DNAJC17 – J domain-containing protein, Gallus gallus [A0A1D5PE14]

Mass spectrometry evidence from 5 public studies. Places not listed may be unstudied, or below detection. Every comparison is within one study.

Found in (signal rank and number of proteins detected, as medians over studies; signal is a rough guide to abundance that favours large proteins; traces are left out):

- DT40 cells — no. 2100 of 6100 (1 study)
- chondrogenic micromass culture — no. 2400 of 5900 (1 study)
- midbrain — no. 2900 of 5800 (1 study)

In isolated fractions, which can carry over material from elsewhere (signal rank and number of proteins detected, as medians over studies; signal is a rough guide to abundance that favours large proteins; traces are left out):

- DT40 cells, chromatin — no. 1300 of 5700 (1 study)

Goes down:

- chondrogenic micromass cultures from chicken embryonic limb bud chondroprogenitor cells; day 15 vs day 1 of chondrogenic culture: 2× (n=3)

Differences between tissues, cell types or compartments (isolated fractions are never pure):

- Gallus gallus embryo cells; migrasomes (collagen) vs cell body: 1.7× lower (n=3)
- Gallus gallus embryo cells; migrasomes (trypsin) vs cell body: 1.6× lower (n=2)